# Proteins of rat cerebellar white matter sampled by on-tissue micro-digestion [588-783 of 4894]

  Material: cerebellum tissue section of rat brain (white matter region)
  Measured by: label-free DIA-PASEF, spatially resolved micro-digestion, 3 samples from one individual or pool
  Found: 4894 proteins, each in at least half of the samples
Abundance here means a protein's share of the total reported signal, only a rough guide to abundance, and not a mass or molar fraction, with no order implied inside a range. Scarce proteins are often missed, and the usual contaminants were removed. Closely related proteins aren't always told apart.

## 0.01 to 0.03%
Gene	Description
A1i3	Alpha-1-inhibitor 3
Acad9	Complex I assembly factor ACAD9, mitochondrial
Acadl	Long-chain specific acyl-CoA dehydrogenase, mitochondrial
Acot2	Acyl-coenzyme A thioesterase 2, mitochondrial
Acsf2	Medium-chain acyl-CoA ligase ACSF2, mitochondrial
Actr1b	Beta-centractin
Actr3	Actin-related protein 3
Adap1	ArfGAP with dual PH domains 1
Add3	Gamma-adducin
Ahnak	AHNAK nucleoprotein
Aip	AH receptor-interacting protein
Akr7a2	Aflatoxin B1 aldehyde reductase member 2
Amer2	APC membrane recruitment protein 2
Anln	Anillin
Aprt	Adenine phosphoribosyltransferase
Arf5	ADP-ribosylation factor 5
Arl3	ADP-ribosylation factor-like protein 3
Arpc5	Actin-related protein 2/3 complex subunit 5
Atp2a3	Sarcoplasmic/endoplasmic reticulum calcium ATPase 3
Atp6v1g2	V-type proton ATPase subunit G
Basp1	Brain acid soluble protein 1
Bcat1	Branched-chain-amino-acid aminotransferase, cytosolic
Blvra	Biliverdin reductase A
Brox	BRO1 domain-containing protein BROX
Bsg	Basigin
Bsn	Protein bassoon
Cacng2	Voltage-dependent calcium channel gamma-2 subunit
Cadm4	Cell adhesion molecule 4
Calb2	Calretinin
Camk2a	Calcium/calmodulin-dependent protein kinase type II subunit alpha
Camk2d	Calcium/calmodulin-dependent protein kinase type II subunit delta
Cap2	Adenylyl cyclase-associated protein 2
Capn2	Calpain-2 catalytic subunit
Cbr1	Carbonyl reductase [NADPH] 1
Cd47	Leukocyte surface antigen CD47
Cdk5	Cyclin-dependent kinase 5
Cfl2	Cofilin 2, muscle (Predicted), isoform CRA_b
Clasp2	CLIP-associating protein 2
Cnrip1	CB1 cannabinoid receptor-interacting protein 1
Coro1c	Coronin
Coro2b	Coronin
Cotl1	Coactosin-like protein
Cse1l	Exportin-2
Csnk2a1	Casein kinase II subunit alpha
Cttn	Src substrate cortactin
Cyb5r3	NADH-cytochrome b5 reductase 3
Dbnl	Drebrin-like protein
Dctn1	Dynactin subunit 1
Dctn3	Dynactin 3-like 1
Ddx3x	RNA helicase
Decr1	2,4-dienoyl-CoA reductase [(3E)-enoyl-CoA-producing], mitochondrial
Dmtn	Dematin
Dnaja2	DnaJ homolog subfamily A member 2
Dnaja3	DnaJ homolog subfamily A member 3, mitochondrial
Dpp7	Dipeptidyl peptidase 2
Dusp3	Dual specificity protein phosphatase
Echdc1	Ethylmalonyl-CoA decarboxylase
Echs1	Enoyl-CoA hydratase, mitochondrial
Eci1	Enoyl-CoA delta isomerase 1, mitochondrial
Eef1b2	Elongation factor 1-beta
Ehd1	EH domain-containing protein 1
Eif5	Eukaryotic translation initiation factor 5
Etfdh	Electron transfer flavoprotein-ubiquinone oxidoreductase, mitochondrial
Fabp5	Fatty acid-binding protein 5
Flot1	Flotillin-1
G6pdx	Glucose-6-phosphate 1-dehydrogenase
Galm	Galactose mutarotase
Gars1	Glycine--tRNA ligase
Gdap1	Ganglioside-induced differentiation-associated protein 1
Gdap1l1	Ganglioside-induced differentiation-associated protein 1-like 1 (Predicted)
GLTP	Glycolipid transfer protein
Gmfb	Glia maturation factor beta
Gna13	Guanine nucleotide-binding protein subunit alpha-13
Gng3	Guanine nucleotide-binding protein subunit gamma
Gprc5b	G protein-coupled receptor, class C, group 5, member B
Gsn	Gelsolin
Hadh	Hydroxyacyl-coenzyme A dehydrogenase, mitochondrial
Hars1	Histidine--tRNA ligase, cytoplasmic
Hcn2	Potassium/sodium hyperpolarization-activated cyclic nucleotide-gated channel 2
Hgs	Hepatocyte growth factor-regulated tyrosine kinase substrate
Hibadh	3-hydroxyisobutyrate dehydrogenase, mitochondrial
Hnrnph2	Heterogeneous nuclear ribonucleoprotein H2
Hnrnpr	Heterogeneous nuclear ribonucleoprotein Q
Hprt1	Hypoxanthine-guanine phosphoribosyltransferase
Hsd17b4	Peroxisomal multifunctional enzyme type 2
Idh2	Isocitrate dehydrogenase [NADP], mitochondrial
Irgq	Immunity-related GTPase Q
Itpr3	Inositol 1,4,5-trisphosphate-gated calcium channel ITPR3
Ivd	Isovaleryl-CoA dehydrogenase, mitochondrial
Kcnj10	ATP-sensitive inward rectifier potassium channel 10
Khsrp	Far upstream element-binding protein 2
Kif1a	Kinesin-like protein KIF1A
Kif5b	Kinesin-1 heavy chain
Krt222	RCG34143
Lta4h	Leukotriene A-4 hydrolase
Maoa	Amine oxidase [flavin-containing] A
Maob	Amine oxidase [flavin-containing] B
Map1lc3a	Microtubule-associated protein 1 light chain 3 alpha
Map6d1	MAP6 domain-containing protein 1
Mapre1	Microtubule-associated protein RP/EB family member 1
Mapre2	Microtubule-associated protein RP/EB family member 2
Mapre3	Microtubule-associated protein RP/EB family member 3
Marcks	Myristoylated alanine-rich C-kinase substrate
Matr3	Matrin-3
Mdp1	Magnesium-dependent phosphatase 1
Mesd	LRP chaperone MESD
Mpi	Mannose-6-phosphate isomerase
Mthfd1l	Monofunctional C1-tetrahydrofolate synthase, mitochondrial
Mtpn	Myotrophin
Myo5a	Unconventional myosin-Va
Ncl	Nucleolin
Ndufb6	NADH dehydrogenase [ubiquinone] 1 beta subcomplex subunit 6
Nedd8	Ubiquitin-like protein NEDD8
Nudt3	Diphosphoinositol polyphosphate phosphohydrolase 1
P4hb	Protein disulfide-isomerase
Pabpc1	Polyadenylate-binding protein 1
Pacs1	Phosphofurin acidic cluster sorting protein 1
Pacsin2	Protein kinase C and casein kinase substrate in neurons 2 protein
Pafah1b1	Platelet-activating factor acetylhydrolase IB subunit alpha
Pak2	Serine/threonine-protein kinase PAK 2
Pals2	Protein associated with LIN7 2, MAGUK p55 family member
Pcbp2	Pcbp2 protein
Pdcd6ip	Programmed cell death 6-interacting protein
Pgm3	Phosphoacetylglucosamine mutase
Phyhipl	Phytanoyl-CoA hydroxylase-interacting protein-like
Pin1	Peptidyl-prolyl cis-trans isomerase
Ppa2	
Ppme1	Protein phosphatase methylesterase 1
Ppp1ca	Serine/threonine-protein phosphatase PP1-alpha catalytic subunit
Ppp2cb	Serine/threonine-protein phosphatase 2A catalytic subunit beta isoform
Prkg1	Protein kinase cGMP-dependent 1
Prph	Peripherin
Psip1	PC4 and SFRS1-interacting protein
Psma7	Proteasome subunit alpha type-7
Psmc1	26S proteasome regulatory subunit 4
Psmc3	26S proteasome regulatory subunit 6A
Psmd11	26S proteasome non-ATPase regulatory subunit 11
Pycr3	Pyrroline-5-carboxylate reductase 3
Qki	KH domain-containing RNA-binding protein QKI
Rab1A	Ras-related protein Rab-1A
Rab33b	small monomeric GTPase
Rbmxrtl	RNA-binding motif protein, X chromosome retrogene-like
rCG_27939	aldose reductase
Reep5	Receptor expression-enhancing protein 5
Rhog	Rho-related GTP-binding protein RhoG
Rhot1	Ras homolog gene family member T1
Rmdn3	Regulator of microtubule dynamics protein 3
Rnpep	Aminopeptidase B
Rpl12	Large ribosomal subunit protein uL11
Rpl23a	Large ribosomal subunit protein uL23
Rpl31	Large ribosomal subunit protein eL31
Rpl7	Large ribosomal subunit protein uL30
Rps3	Small ribosomal subunit protein uS3
Rps3a	Small ribosomal subunit protein eS1
Rps6	Small ribosomal subunit protein eS6
Rtcb	RNA-splicing ligase RtcB homolog
Samm50	Sorting and assembly machinery component 50 homolog
Sars1	Serine--tRNA ligase, cytoplasmic
Scamp1	Secretory carrier-associated membrane protein 1
Sdha	Succinate dehydrogenase [ubiquinone] flavoprotein subunit, mitochondrial
Sec22b	Vesicle-trafficking protein SEC22b
Septin11	Septin-11
Septin9	Septin-9
Setd7	Histone-lysine N-methyltransferase SETD7
Sfxn1	Sideroflexin-1
Sfxn5	Sideroflexin-5
Shank1	SH3 and multiple ankyrin repeat domains protein 1
Skp1	S-phase kinase-associated protein 1
Slc20a2	Sodium-dependent phosphate transporter 2
Slc4a1	Band 3 anion transport protein
Smap1	Small ArfGAP 1
Sncg	Gamma-synuclein
Snx2	
Srcin1	SRC kinase signaling inhibitor 1
Stat1	Signal transducer and activator of transcription 1
Stmn2	Stathmin-2
Syncrip	Heterogeneous nuclear ribonucleoprotein Q
Syt1	Synaptotagmin-1
Syt12	Synaptotagmin-12
Taldo1	Transaldolase
Timm13	Mitochondrial import inner membrane translocase subunit Tim13
Tmed10	Transmembrane emp24 domain-containing protein 10
Tmpo	Lamina-associated polypeptide 2, isoform beta
Tollip	Toll-interacting protein
Tpd52	Tumor protein D52
Tpm3	Tropomyosin alpha-3 chain
Trim2	Tripartite motif-containing protein 2
Ttyh1	Protein tweety homolog 1
Tubb6	Tubulin beta chain
Twf1	Twinfilin-1
Txnrd1	Thioredoxin reductase 1, cytoplasmic
Uchl3	Ubiquitin carboxyl-terminal hydrolase isozyme L3
Ufm1	Ubiquitin-fold modifier 1
Vamp1	Vesicle-associated membrane protein 1
Vat1l	Vesicle amine transport 1-like
Vcan	Versican core protein